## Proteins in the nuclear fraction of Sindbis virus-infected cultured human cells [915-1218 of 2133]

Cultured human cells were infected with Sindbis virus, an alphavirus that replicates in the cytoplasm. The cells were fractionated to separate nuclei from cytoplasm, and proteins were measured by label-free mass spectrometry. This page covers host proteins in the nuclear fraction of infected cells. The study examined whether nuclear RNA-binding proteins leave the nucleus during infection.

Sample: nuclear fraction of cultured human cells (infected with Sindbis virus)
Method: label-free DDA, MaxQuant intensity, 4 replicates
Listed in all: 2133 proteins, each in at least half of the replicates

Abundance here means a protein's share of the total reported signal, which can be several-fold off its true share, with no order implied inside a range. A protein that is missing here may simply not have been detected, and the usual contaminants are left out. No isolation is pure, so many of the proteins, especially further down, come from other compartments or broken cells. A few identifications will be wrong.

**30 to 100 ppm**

| symbol | usual location |
| --- | --- |
| AAGAB | cytoplasm and cytosol |
| ABCE1 | cytoplasm and mitochondrion |
| ABLIM1 | cytoplasm and cytoskeleton |
| AIMP1 | nucleus and cytoplasm |
| AKAP8L | nucleus and pml body |
| ALDOC |  |
| ANP32B | nucleus and cytoplasm |
| AP2A1 | cell membrane and membrane |
| AP2B1 | cell membrane and membrane |
| AQR | nucleus and nucleoplasm |
| ARF1/ARF3 | Golgi and synapse |
| ARHGEF12 | cytoplasm and membrane |
| ARHGEF2 | cytoplasm and cytoskeleton |
| ARPC2 | cytoplasm and cytoskeleton |
| ARPC3 | cytoplasm and cytoskeleton |
| ARRB2 | cytoplasm and nucleus |
| ATAD1 | mitochondrion and peroxisome |
| ATAD3B | mitochondrion |
| ATP5PO | mitochondrion |
| ATP6V0D1 | membrane and lysosome |
| ATP6V1E1/ATP6V1E2 | apical cell membrane and cytoplasmic vesicle |
| ATP6V1G1 | apical cell membrane |
| ATXN2 | cytoplasm |
| BACC1 | nucleus |
| BCL7A |  |
| BMI1/PCGF2 | nucleus and cytoplasm |
| BRD1 | nucleus and chromosome |
| BRD7 | nucleus and chromosome |
| BRPF1 | nucleus and chromosome |
| BTF3 | cytoplasm and nucleus |
| C19orf47 |  |
| C5orf24 |  |
| CADM1 | cell membrane and synapse |
| CAMK2D | cell membrane and sarcolemma |
| CAPZA2 |  |
| CASK | nucleus and cytoplasm |
| CASP7 | cytoplasm and cytosol |
| CBX8 | nucleus |
| CCNT1 | nucleus |
| CDC27 | nucleus and cytoplasm |
| CDC40 | nucleus |
| CDCA8 | nucleus and nucleolus |
| CDK12 | nucleus |
| CDK9 | nucleus and cytoplasm |
| CEP41 | cytoplasm and cytoskeleton |
| CFAP20 | nucleus and cytoplasm |
| CFL2 | nucleus and cytoplasm |
| CGN | cell junction and tight junction |
| CHCHD3 | mitochondrion and cytoplasm |
| CHRAC1 | nucleus |
| CKAP5 | cytoplasm and cytoskeleton |
| CLIC1 | nucleus and cytoplasm |
| CLINT1 | cytoplasm and perinuclear region |
| CLPB | mitochondrion |
| COPS2 | cytoplasm and nucleus |
| COPS4 | cytoplasm and nucleus |
| COPS6 | nucleus and cytoplasm |
| CRNKL1 | nucleus |
| CSTF2 | nucleus |
| CTDSPL2 |  |
| CTPS2 |  |
| CUSTOS | nucleus |
| CWC15 | nucleus |
| DACH1 | nucleus |
| DARS2 | mitochondrion |
| DDX52 | nucleus and nucleolus |
| DDX56 | nucleus and nucleolus |
| DHX36 | nucleus and cytoplasm |
| DHX38 | nucleus |
| DHX8 | nucleus |
| DLG1 | cell membrane and basolateral cell membrane |
| DNAJA1 | membrane and cytoplasm |
| DNAJA3 | mitochondrion and cytoplasm |
| DNAJC2 | nucleus and cytoplasm |
| DOCK7 | cell projection and axon |
| DRG1 | nucleus and cytoplasm |
| DYNC2H1 | cytoplasm and cytoskeleton |
| EHMT1 | nucleus and chromosome |
| ELOB | nucleus |
| ELOC | nucleus |
| ENY2 | nucleus and nucleoplasm |
| ESF1 | nucleus and nucleolus |
| EXOSC7 | nucleus and nucleolus |
| EXOSC9 | cytoplasm and nucleus |
| FAM120A | cytoplasm and cell membrane |
| FAM98B | nucleus and cytoplasm |
| FARP1 | cell membrane and synapse |
| FARSA | cytoplasm |
| FARSB | cytoplasm |
| GNA11 | cell membrane and cytoplasm |
| GNAI1 | nucleus and cytoplasm |
| GNG12 | cell membrane |
| GNL3L | nucleus and nucleolus |
| GOLGB1 | Golgi |
| GPS1 | cytoplasm and nucleus |
| GTF3C2 | nucleus |
| GTF3C3 | nucleus |
| GTF3C5 | nucleus |
| HACD3 | endoplasmic reticulum |
| HBS1L | cytoplasm |
| HDGFL2 | nucleus and cytoplasm |
| HDLBP | cytoplasm and nucleus |
| HMG20A | nucleus |
| HMGB3 | nucleus and chromosome |
| HPRT1 | cytoplasm |
| HSD17B10 | mitochondrion |
| HSPH1 | cytoplasm |
| IMP4 | nucleus and nucleolus |
| IPO7 | cytoplasm and nucleus |
| KAT7 | nucleus and chromosome |
| KIF23 | nucleus and cytoplasm |
| KIF4A | nucleus and cytoplasm |
| KNOP1 | nucleus and nucleolus |
| KPNA6/KPNA5 |  |
| LAMTOR3 | late endosome membrane |
| LAMTOR5 | lysosome and cytoplasm |
| LARP4 | cytoplasm and stress granule |
| LIN28B | nucleus and nucleolus |
| LLPH | nucleus and nucleolus |
| LRRC47 |  |
| LSM14A | cytoplasm and p-body |
| LSM2 | nucleus |
| LSM6 | cytoplasm and nucleus |
| LSM8 | nucleus |
| LUC7L |  |
| LYN | cell membrane and nucleus |
| MAP4 | cytoplasm and cytoskeleton |
| MAPRE1 | cytoplasm and cytoskeleton |
| MARCKS | cell membrane and cytoplasm |
| MAX | nucleus and cell projection |
| MCM3AP | nucleus and nuclear pore complex |
| MEAF6 | nucleus and nucleolus |
| METAP1 | cytoplasm |
| METAP2 | cytoplasm |
| MORF4L1 | nucleus |
| MPG | cytoplasm and mitochondrion |
| MPHOSPH6 | nucleus and nucleolus |
| MPRIP | cytoplasm and cytoskeleton |
| MRPL12 | mitochondrion |
| MSH2 | nucleus and chromosome |
| MT-CO2 | mitochondrion |
| MTF2 | nucleus |
| MYO1C | cytoplasm and nucleus |
| NARS1 | cytoplasm |
| NCBP3 | nucleus and cytoplasm |
| NEFL | cell projection and axon |
| NFYA | nucleus |
| NFYC | nucleus |
| NMD3 | cytoplasm and nucleus |
| NOL8 | nucleus and nucleolus |
| NOP53 | nucleus and nucleolus |
| NSA2 | nucleus and nucleolus |
| NSD2 | nucleus and chromosome |
| NSD3 | nucleus and chromosome |
| NSUN2 | nucleus and nucleolus |
| NUP42 | nucleus and nuclear pore complex |
| OGT | nucleus and cytoplasm |
| OSBPL8 | endoplasmic reticulum and nucleus |
| PALS2 | membrane |
| PBX1 | nucleus |
| PCID2 | cytoplasm and nucleus |
| PDHB | mitochondrion |
| PDLIM1 | cytoplasm and cytoskeleton |
| PFDN4 | nucleus and cytoplasm |
| PHC2 | nucleus |
| PHF14 | nucleus and chromosome |
| PIN1 | nucleus and cytoplasm |
| PINX1 | nucleus and nucleolus |
| PLAA | nucleus and cytoplasm |
| PML | nucleus and nucleoplasm |
| PNMA2 | nucleus and nucleolus |
| POLE3 | nucleus |
| POLR1E | nucleus and nucleolus |
| POLR1F | nucleus and nucleolus |
| POLR2E | nucleus and nucleolus |
| POM121C/POM121B | nucleus and nuclear pore complex |
| POP1 | nucleus and nucleolus |
| PPIL1 | nucleus |
| PPP1R8 | nucleus and cytoplasm |
| PPP1R9B | cytoplasm and cytoskeleton |
| PPWD1 | nucleus |
| PRDX2 | cytoplasm |
| PRKAR2A | cytoplasm and cell membrane |
| PRKRA | cytoplasm and perinuclear region |
| PRPF38B | nucleus |
| PSMC2 | cytoplasm |
| PSMD1 |  |
| PTBP3 |  |
| RAB6A | Golgi and cytoplasmic vesicle |
| RACGAP1 | nucleus and cytoplasm |
| RAD23B | nucleus and cytoplasm |
| RAI14 | cytoplasm and cytoskeleton |
| RAP1B/RAP1A/RAP1BL | cell membrane and cytoplasm |
| RBBP5 | nucleus |
| RBFOX2 | nucleus and cytoplasm |
| RBM15B | nucleus and nucleoplasm |
| RBM22 | nucleus and cytoplasm |
| RBM26 |  |
| RBM42 | nucleus and cytoplasm |
| RBMXL1 | nucleus |
| RBPJ | nucleus and cytoplasm |
| RCOR1 | nucleus |
| RPA2 | nucleus and pml body |
| RPA3 | nucleus |
| RPL36AL/RPL36A | cytoplasm |
| RPL39P5/RPL39 |  |
| RPLP1 |  |
| RPRD1B | nucleus |
| RPS27L |  |
| RPS29 | cytoplasm and cytosol |
| RRP7A | nucleus and nucleolus |
| RRP8 | nucleus and nucleolus |
| RSL24D1 | nucleus and nucleolus |
| RSRC1 | nucleus and cytoplasm |
| SAMM50 | mitochondrion and cytoplasm |
| SCAF1 | nucleus |
| SCAF11 | nucleus |
| SCIN | cytoplasm and cytoskeleton |
| SDAD1 | nucleus and nucleolus |
| SENP3 | nucleus and nucleolus |
| SFXN1 | mitochondrion |
| SKP1 |  |
| SLC25A13 | mitochondrion |
| SLC25A3 | mitochondrion |
| SLC25A6 | mitochondrion and membrane |
| SLC2A1 | cell membrane and melanosome |
| SMARCA1 | nucleus and chromosome |
| SMC6 | nucleus and chromosome |
| SMPD4 | endoplasmic reticulum and Golgi |
| SNRNP27 | nucleus |
| SPOUT1 | cytoplasm and cytoskeleton |
| SRCAP | nucleus |
| SRSF4 | nucleus |
| STRBP | cytoplasm |
| STUB1 | cytoplasm and nucleus |
| SUN1 | nucleus |
| SUPT6H | nucleus |
| SYNE2 | nucleus and sarcoplasmic reticulum membrane |
| TASOR | nucleus and chromosome |
| TERF2 | nucleus and chromosome |
| TFCP2 | nucleus |
| THOC3 | nucleus |
| TIMM50 | mitochondrion and nucleus |
| TJP2 | cell junction and adherens junction |
| TMEM214 | endoplasmic reticulum |
| TOR1AIP1 | nucleus |
| TSR1 | nucleus and nucleolus |
| UAP1 | cytoplasm and cytosol |
| UBE2V2 |  |
| UPF3B | nucleus and cytoplasm |
| UQCRC2 | mitochondrion |
| URB2 | nucleus and nucleolus |
| USP36 | nucleus and nucleolus |
| UTP25 | nucleus and nucleolus |
| UTP3 | nucleus and nucleolus |
| VEZF1 | nucleus |
| WDR82 | nucleus and chromosome |
| YTHDC2 | cytoplasm and perinuclear region |
| YWHAG | cytoplasm and cytosol |
| YWHAH |  |
| YY1 | nucleus |
| ZC3H13 | nucleus and nucleoplasm |
| ZC3H4 | chromosome |
| ZNF346 | nucleus and nucleolus |
| ZNF512B | nucleus |
| ZNF593 | nucleus and nucleolus |
| ZNF622 | cytoplasm and nucleus |
| ZNF629 | nucleus |
| ZRANB2 | nucleus |

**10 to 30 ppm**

| gene | usual location |
| --- | --- |
| ADSS2 | cytoplasm and mitochondrion |
| AIMP2 | cytoplasm and cytosol |
| ALKBH5 | nucleus |
| ANAPC7 | cytoplasm and cytoskeleton |
| AURKB | nucleus and chromosome |
| BRD8 | nucleus |
| COPS5 | cytoplasm and cytosol |
| CREB1 | nucleus |
| DHX37 | nucleus and nucleolus |
| DPYSL3 | cytoplasm and cell projection |
| EHMT2 | nucleus and chromosome |
| EIF4A2 |  |
| KIF22 | nucleus and cytoplasm |
| KIN | nucleus and cytoplasm |
| KMT2A | nucleus |
| LARP4B | cytoplasm and cytosol |
| LSM12 | cytoplasm |
| PALM2AKAP2 | apical cell membrane |
| PDCD6 | endoplasmic reticulum and cytoplasmic vesicle |
| POLR2B | nucleus |
| PPIE | nucleus |
| PPIF | mitochondrion |
| PRC1 | nucleus and cytoplasm |
| RBM4B | nucleus and nucleolus |
| RDX | cell membrane and cytoplasm |
| RFTN1 | cell membrane and cytoplasm |
| RIOX1 | nucleus and nucleolus |
| RNMT | nucleus |
| RPRD1A | nucleus |
| RSRC2 |  |
| SMC5 | nucleus and chromosome |
| SP3 | nucleus and pml body |
| SUPV3L1 | nucleus and mitochondrion |
| TXNL4A | nucleus |
| YTHDC1 | nucleus |